**PDGFRA Platelet-derived growth factor receptor alpha, Homo sapiens**

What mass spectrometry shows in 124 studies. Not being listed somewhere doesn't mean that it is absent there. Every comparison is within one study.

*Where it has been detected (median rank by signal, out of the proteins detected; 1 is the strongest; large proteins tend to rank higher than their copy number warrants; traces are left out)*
medulla oblongata  no. 200 of 2900 (1 study)
valve interstitial cells  no. 480 of 7600 (1 study)
parietal cortex  no. 350 of 3700 (1 study)
occipital cortex  no. 400 of 3800 (1 study)
mesangial cells  no. 750 of 6800 (1 study)
MRC-5 cells  no. 860 of 5900 (1 study)
adrenal gland  no. 770 of 3600 (1 study)
decidua  no. 630 of 1900 (1 study)
cancer-associated fibroblasts  no. 1200 of 6400 (1 study)
anus  no. 790 of 2600 (1 study)
tonsil  no. 760 of 2200 (1 study)
ovary  no. 830 of 2300 (1 study)
1BR3-hTERT cells  no. 1500 of 7400 (1 study)
placenta  no. 900 of 2500 (1 study)
seminal vesicle  no. 770 of 1800 (1 study)
Tig120 fibroblasts  no. 1100 of 3500 (1 study)
thyroid  no. 860 of 2200 (1 study)
NALM-6 cells  no. 1700 of 8100 (1 study)
synovial membrane  no. 1600 of 7000 (1 study)
urine  no. 830 of 2000 (5 studies, 380 to 990)
bone marrow mesenchymal stem cells  no. 1200 of 4000 (1 study)
MRC-5 cells (Homo sapiens with Simian adenovirus Y25 with Severe acute respiratory syndrome coronavirus 2)  no. 1500 of 5900 (1 study)
testis  no. 940 of 2000 (1 study)
coronary artery smooth muscle cells  no. 1300 of 3700 (2 studies, 920 to 1700)
cholangiocytes  no. 1900 of 7500 (1 study)
tumor pericytes  no. 1700 of 5600 (1 study)
CHLA-266 cells  no. 1200 of 2700 (1 study)
skin fibroblasts  no. 1500 of 3800 (6 studies, 1100 to 3600)
hepatic stellate cells  no. 1900 of 6400 (1 study)
IMR-90 cells  no. 2100 of 7500 (1 study)
HFFF-TERT fibroblasts (Homo sapiens with human cytomegalovirus)  no. 1900 of 5800 (1 study)
pericytes (Homo sapiens with Severe acute respiratory syndrome coronavirus 2)  no. 2200 of 6500 (1 study)
dental pulp stem cells  no. 1800 of 4400 (1 study)
heart  no. 1200 of 2000 (1 study)
skeletal muscle fibers  no. 1400 of 2400 (1 study)
nasal mucosa  no. 1900 of 4000 (1 study)
prostate  no. 1500 of 2500 (1 study)
pericytes (Homo sapiens with Human immunodeficiency virus 1 with Severe acute respiratory syndrome coronavirus 2)  no. 2500 of 6500 (1 study)
endometrium  no. 2000 of 4000 (1 study)
diffuse intrinsic pontine glioma cells  no. 1700 of 2600 (1 study)
gingival fibroblasts (Homo sapiens with Human alphaherpesvirus 1)  no. 2400 of 5200 (1 study)
cultured adipocytes  no. 2500 of 6000 (1 study)
soleus muscle  no. 2500 of 5800 (1 study)
HFFF-TERT fibroblasts (Homo sapiens with Human betaherpesvirus 5)  no. 2700 of 6200 (1 study)
fibroblasts  no. 2800 of 6800 (5 studies, 1400 to 4100)
HFF-1 cells (Homo sapiens with Monkeypox virus)  no. 1900 of 3000 (1 study)
dermal fibroblasts  no. 2600 of 5400 (8 studies, middle half 1700 to 2900)
synovial fibroblasts  no. 2800 of 6000 (1 study)
foreskin fibroblasts  no. 2500 of 4800 (1 study)
U251 cells  no. 2700 of 5400 (1 study)
colon organoids  no. 3300 of 7500 (1 study)
KGN cells  no. 2500 of 4100 (1 study)
hepatic progenitor cells  no. 2300 of 3400 (1 study)
luminal progenitor cells  no. 3100 of 5800 (1 study)
pericytes  no. 3200 of 6500 (1 study)
Huh7 cells  no. 4300 of 11000 (1 study)
kidney  no. 3300 of 6400 (1 study)
HFFF-TERT fibroblasts (Homo sapiens with Vaccinia virus)  no. 3400 of 6900 (2 studies, 2700 to 4200)
cardiac fibroblasts  no. 2600 of 3900 (1 study)
HFFF-TERT fibroblasts  no. 3400 of 6900 (2 studies, 3200 to 3700)
1321N1 cells  no. 4300 of 11000 (1 study)
fibroblasts (Homo sapiens with Human betaherpesvirus 5)  no. 3500 of 6900 (1 study)
HFF-1 cells  no. 3600 of 7200 (2 studies, 1700 to 5600)
temporal artery  no. 2900 of 4200 (1 study)
TIG-3 cells  no. 3600 of 6700 (1 study)
anterior lens capsule  no. 3300 of 5500 (1 study)
iPSC-derived cardioids  no. 3100 of 4600 (1 study)
Hs 578T cells  no. 3500 of 5800 (1 study)
lentoid bodies  no. 4300 of 8700 (1 study)
fibroblasts (Homo sapiens with Murine respirovirus)  no. 4100 of 7300 (1 study)
BT-549 cells  no. 4100 of 7500 (1 study)
osteoblasts  no. 4100 of 7100 (1 study)
SH-SY5Y cells  no. 4900 of 9400 (3 studies, 4100 to 5700)
midbrain organoids  no. 4100 of 6300 (1 study)
HFFF2 cells  no. 4200 of 6700 (1 study)
kidney cortex  no. 4100 of 6200 (1 study)
glioblastoma cells  no. 4900 of 8700 (2 studies, 4900 to 5000)
iPSC-derived cardiomyocytes  no. 5000 of 8600 (2 studies, 3200 to 6800)
HAP1 cells  no. 4800 of 7800 (2 studies, 3800 to 5800)
liver sinusoidal endothelial cells  no. 4600 of 6800 (1 study)
thoracic aorta  no. 4600 of 6800 (1 study)
Mast97 cells  no. 5700 of 8700 (1 study)
MAST109 cells  no. 6000 of 8700 (1 study)
kidney tubular epithelial cells  no. 6400 of 9200 (1 study)

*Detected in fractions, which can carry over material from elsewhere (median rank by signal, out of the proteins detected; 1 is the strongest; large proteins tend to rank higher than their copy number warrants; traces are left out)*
HFFF-TERT fibroblasts, cell surface  no. 28 of 1900 (2 studies, 17 to 39)
pancreatic stellate cells, cell surface  no. 37 of 1800 (1 study)
MRC-5 cells, membranes  no. 380 of 2800 (1 study)
trophectoderm stem cells, extracellular vesicles  no. 390 of 2300 (1 study)
dental pulp stem cells, culture medium  no. 440 of 2300 (1 study)
H1703 cells, culture medium  no. 310 of 1100 (1 study)
bone marrow mesenchymal stromal cells, culture medium  no. 460 of 1900 (1 study)
virions (Human betaherpesvirus 5 with Homo sapiens)  no. 590 of 2800 (1 study)
SH-SY5Y cells, cell surface  no. 630 of 2300 (1 study)
myoblasts, membranes  no. 730 of 3000 (1 study)
stem cells from human exfoliated deciduous teeth, culture medium  no. 630 of 2100 (1 study)
vascular smooth muscle cells, extracellular vesicles  no. 1000 of 3900 (1 study)
fibroblasts, organelles  no. 1300 of 6700 (1 study)
IMR-90 cells, insoluble fraction  no. 1400 of 7300 (1 study)
fibroblasts, organelles (Homo sapiens with Murine respirovirus)  no. 1900 of 6700 (1 study)
engineered vascular tissue, soluble extract  no. 2100 of 8100 (1 study)
engineered vascular tissue, ECM-enriched extract (guanidine)  no. 2100 of 7800 (1 study)

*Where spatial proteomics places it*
plasma membrane  HFFF2 cells, U2OS cells, SGBS preadipocytes
golgi apparatus  SGBS adipocytes

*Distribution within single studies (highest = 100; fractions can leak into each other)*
hepatic stellate cells 100, liver sinusoidal endothelial cells 22
fractions of trophectoderm stem cells: extracellular vesicles 100, nanovesicles 32, whole 2

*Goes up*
human bone marrow-derived mesenchymal stromal cells expanded in culture | adipogenic differentiation (14 days) vs undifferentiated | 3.4x (n=5)
cerebrospinal fluid from human patients | subarachnoid hemorrhage vs control | 1.4x (n=4)
primary human intrahepatic cholangiocytes grown in culture | 3 µM Compound X (18 h) vs DMSO vehicle | 1.8x (n=3)
embryoid bodies differentiated from human H9 embryonic stem cells vs human H9 embryonic stem cells | embryoid body differentiation vs undifferentiated stem cells | 1.4x (n=3)
human Hap1 cells | chloroquine vs untreated | 5.7x (n=2)
human Hap1 cells | chloroquine vs untreated, both DDI2 knockout | 6x (n=2)
human HFFF-TERT fibroblasts | MG132 (from 2 h after infection) vs no MG132, in vaccinia virus infection at 12 h | 2.3x (n=3)
proliferative early-passage human IMR90 lung fibroblasts | serum starvation (0.01% FBS, 1 day) vs complete medium | 2.5x (n=3)
induced hepatocytes differentiated from human iPSCs in culture vs human induced pluripotent stem cells | induced hepatocytes vs iPSCs, both control | quantified only in iHep control (n=5)
H9 human embryonic stem cells differentiating into induced neurons by NGN2 induction | day 1 vs day 0 of neuronal differentiation | 13x (n=2)
H9 human embryonic stem cells differentiating into induced neurons by NGN2 induction | day 2 vs day 0 of neuronal differentiation | 7.5x (n=2)
H9 human embryonic stem cells differentiating into induced neurons by NGN2 induction | day 4 vs day 0 of neuronal differentiation | 3.8x (n=2)
H9 human embryonic stem cells differentiating into induced neurons by NGN2 induction | day 6 vs day 0 of neuronal differentiation | 2.7x (n=2); this study has 3 more such comparisons
human Ff-I01 iPSCs differentiated into hepatocyte-like cells in 2D culture | day 4 of differentiation vs day 0 iPSCs | 5.5x (n=2)
human Ff-I01 iPSCs differentiated into hepatocyte-like cells in 2D culture | day 7 of differentiation vs day 0 iPSCs | 1.7x (n=3)
human Ff-I01 iPSCs differentiated into hepatocyte-like cells in 2D culture | day 9 of differentiation vs day 0 iPSCs | 25x (n=3)
human Ff-I01 iPSCs differentiated into hepatocyte-like cells in 2D culture | day 11 of differentiation vs day 0 iPSCs | 34x (n=3); this study has 2 more such comparisons
kidney organoids differentiated from human induced pluripotent stem cells | day 34 vs day 22 of differentiation | 3.3x (n=3)
human MDA-MB-231 triple-negative breast cancer cells | cisplatin-resistant vs cisplatin-sensitive | 2.1x (n=3)
conditioned medium of human pancreatic stellate cells | crenolanib vs PDGFB | quantified only in Crenolanib (n=3)
in vitro differentiated human SGBS adipocytes | 10 µM TCBPA vs DMSO (8 days) | 2x (n=4)
human SH-SY5Y neuroblastoma cells | retinoic acid in 10% FBS for 6 days vs undifferentiated | 4.5x (n=3)
human SH-SY5Y neuroblastoma cells | retinoic acid in 3% FBS for 6 days vs undifferentiated | 3.1x (n=3)
human SU-DHL-6 diffuse large B cell lymphoma cells | EZH2 inhibitor vs DMSO | 1.7x (n=4)
human SU-DHL-6 diffuse large B cell lymphoma cells | DOT1L inhibitor plus EZH2 inhibitor vs DMSO | 1.5x (n=4)
formalin-fixed paraffin-embedded testis biopsies from men with azoospermia | hypospermatogenesis vs obstructive azoospermia with normal spermatogenesis | 2.2x (n=9)
formalin-fixed paraffin-embedded testis biopsies from men with azoospermia | Sertoli cell only syndrome vs obstructive azoospermia with normal spermatogenesis | 3.1x (n=9)
human U251 glioblastoma cells | 10 µM L41 (72 h) vs untreated | 1.6x (n=3)

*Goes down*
adrenal gland tissue from children | adrenocortical tumour vs normal adrenal tissue | 2.8x (n=32)
concentrated conditioned medium of human bone marrow-derived multipotent stromal cells cultured in serum-free medium | CHIR99021 plus IFN-gamma vs untreated | 1.6x (n=4)
surgically resected breast tissue from patients with triple-negative breast cancer | triple-negative breast tumor vs matched adjacent non-tumor tissue | 3.1x (n=9)
adipocytes differentiated in culture from stromal vascular fraction cells of human subcutaneous adipose tissue | rosiglitazone vs solvent control | 1.5x (n=7)
subcellular fractions of human fibroblast cells | Sendai virus infection vs uninfected | 1.4x (n=3)
human fibroblast cells | Sendai virus (8 h) vs uninfected | 1.8x (n=2)
human gingival fibroblasts cultured in vitro | HSV-1 infection 36 h vs 0 h | 2.5x (n=3)
human gingival fibroblasts cultured in vitro | HSV-1 infection 48 h vs 0 h | 2.3x (n=3)
human gingival fibroblasts cultured in vitro | HSV-1 infection 72 h vs 0 h | 1.9x (n=3)
hepatic progenitor cells (day 9 of differentiation) derived from human embryonic stem cells | HNF4A DNA-binding domain deletion vs wild type, at day 9 | quantified only in Day 9 WT (n=4)
hepatic progenitor cells (day 9 of differentiation) derived from human embryonic stem cells | HNF4A SUMO consensus motif mutant (K365R, D367A) vs wild type, at day 9 | 2.3x (n=4)
human HFF-1 foreskin fibroblasts | HCMV infection (48 h) vs mock, in wild-type cells | 5.8x (n=4)
human HFF-1 foreskin fibroblasts | HCMV infection (72 h) vs mock, in wild-type cells | 5.9x (n=4)
human HFF-1 foreskin fibroblasts | HCMV infection (48 h) vs mock, in ZAP knockout cells | 5.7x (n=4)
human HFF-1 foreskin fibroblasts | HCMV infection (72 h) vs mock, in ZAP knockout cells | 6.6x (n=4)
human HFFF-TERT fibroblasts | vaccinia virus 12 h vs 18 h mock | 1.7x (n=3)
human HFFF-TERT fibroblasts | vaccinia virus 18 h vs 18 h mock | 2x (n=3)
human HFFF-TERT fibroblasts, cell-surface glycoprotein enrichment | vaccinia virus infection (18 h) vs mock | 2.2x (n=2)
human HFFF-TERT telomerase-immortalised foreskin fibroblasts | MVA infection (18 h) vs mock-infected | 1.6x (n=2)
human HFFF-TERT telomerase-immortalised foreskin fibroblasts | MVA infection with cytosine arabinoside (18 h) vs mock-infected | 1.3x (n=2)
NP-40-insoluble fraction of human IMR90 lung fibroblasts | replicative senescent vs proliferative | 1.9x (n=4)
NP-40-insoluble fraction of human IMR90 lung fibroblasts | replicative senescent vs proliferative, both ATP-supplemented | 1.9x (n=4)
NP-40-soluble fraction of human IMR90 lung fibroblasts | replicative senescent vs proliferative | 1.6x (n=4)
NP-40-soluble fraction of human IMR90 lung fibroblasts | replicative senescent vs proliferative, both ATP-supplemented | 1.7x (n=4)
total lysate of human IMR90 lung fibroblasts | replicative senescent vs proliferative | 1.8x (n=4)
proliferative early-passage human IMR90 lung fibroblasts | Inflachromene (5 days) vs untreated | 2.8x (n=3)
proliferative early-passage human IMR90 lung fibroblasts | DMAG-17 (3 days) vs untreated | 2.5x (n=3)
proliferative early-passage human IMR90 lung fibroblasts | hydrogen peroxide (2 h, lysed 24 h later) vs untreated | 1.5x (n=3)
human IMR90 lung fibroblasts | replicative senescence vs proliferative cells | 2.1x (n=4)
human IMR90 lung fibroblasts | replicative senescence vs proliferative | 2.3x (n=4)
human IMR90 lung fibroblasts | replicative senescence vs proliferative, both treated with 8 uM Bortezomib for 4 h | 2.5x (n=4)
human induced pluripotent stem cells 201B7 vs human dermal fibroblasts HDF1388 in culture | iPSC 201B7 vs parental dermal fibroblasts | quantified only in Fibroblasts (n=3)
human iPSC-derived cardiomyocytes | day 60 vs day 5 of maturation, wild type | 2.7x (n=3)
human iPSC-derived cardiomyocytes | day 60 vs day 5 of maturation, cTnC D65A mutant | 4.1x (n=3)
iPSC-derived kidney organoids at day 20 of differentiation | hypoxia (1% O2, 48 h) vs normoxia at day 20 | 2x (n=4)
primary human kidney proximal tubular epithelial cells (hTECs) expanded in culture | TGF-β for 48 h (samples labelled tgfb_2ug) vs untreated | 1.3x (n=3)
conditioned medium of human pancreatic stellate cells | SHP099 vs DMSO | 2.6x (n=3)
human U251 glioblastoma cells | 10 µM ALGERNON (72 h) vs untreated | 4.2x (n=3)
human U251 glioblastoma cells carrying doxycycline-inducible shRNA | DYRK1A knockdown (doxycycline 72 h) vs same cells without doxycycline | 1.6x (n=3)
human U251 glioblastoma cells under continuous temozolomide treatment | temozolomide for 6 days vs untreated | 2.1x (n=5)
human U251 glioblastoma cells under continuous temozolomide treatment | temozolomide for 10 days vs untreated | 1.9x (n=5)
human U251 glioblastoma cells under continuous temozolomide treatment | temozolomide for 21 days vs untreated | 2.8x (n=5)
human WI-38 fibroblast cells | aging vs control | 2.9x

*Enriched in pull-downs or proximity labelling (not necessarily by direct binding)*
streptavidin pull-downs of biotinylated proteins from human MRC-5/hTERT lung fibroblasts expressing TurboID fusions | TYK2-TurboID vs TurboID-GFP-NES, both with IFN-α2 for 120 min | 17x (n=3)

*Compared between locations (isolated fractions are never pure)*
Homo sapiens | cancer-associated fibroblasts vs cancer cell lines | 100x higher (n=3)
Homo sapiens | hepatic stellate cells vs hepatocytes | quantified only in Stellate cells (n=3)
Homo sapiens | fibroblast-like synoviocytes vs mesenchymal stromal cells | 3.6x higher (n=5)
Homo sapiens trophectoderm stem cells | extruded nanovesicles vs whole cell lysate | 9.1x higher (n=5)
Homo sapiens trophectoderm stem cells | extracellular vesicles vs whole cell lysate | 35x higher (n=6)

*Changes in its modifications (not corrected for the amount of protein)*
S1042 phosphorylation (P16234): human cardiac myocytes (HCM) in culture | 10% serum (10 min) vs untreated | 1.6x lower (n=4)
S772 phosphorylation (P16234): human cardiac myocytes (HCM) in culture | 10% serum (10 min) vs untreated | 11x lower (n=4)
S984 phosphorylation (P16234): human cardiac myocytes (HCM) in culture | 10% serum (10 min) vs untreated | 1.6x higher (n=4)
T740 phosphorylation (P16234): human cardiac myocytes (HCM) in culture | 10% serum (10 min) vs untreated | 12x lower (n=4)
Y849 phosphorylation (P16234): human cardiac myocytes (HCM) in culture | 10% serum (10 min) vs untreated | 2.6x higher (n=4)
Y958 phosphorylation (P16234): human cardiac myocytes (HCM) in culture | 10% serum (10 min) vs untreated | 4.1x higher (n=4)